## 40S ribosomal protein S6 (I79_003714), Cricetulus griseus

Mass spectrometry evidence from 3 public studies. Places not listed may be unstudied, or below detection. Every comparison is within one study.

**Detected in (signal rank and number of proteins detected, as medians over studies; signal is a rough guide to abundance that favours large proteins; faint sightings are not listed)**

- CHO-K1 cells | #360 of 5000 (2 studies, 120 to 600)
- CHO-K1GS cells | #1500 of 4700 (1 study)

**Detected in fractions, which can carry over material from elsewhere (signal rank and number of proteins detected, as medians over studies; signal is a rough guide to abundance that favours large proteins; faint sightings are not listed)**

- CHO cells, subcellular fractions pooled | #320 of 4600 (1 study)